Mytilus galloprovincialis MGAL_10B027472, AP-1 complex subunit beta-1

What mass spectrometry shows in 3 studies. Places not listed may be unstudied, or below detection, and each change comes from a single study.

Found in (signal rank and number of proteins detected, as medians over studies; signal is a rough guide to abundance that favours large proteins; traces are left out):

  oocytes; rank 470 of 2700 (1 study)
  gill; rank 640 of 3600 (1 study)
  hemocytes; rank 530 of 1100 (1 study)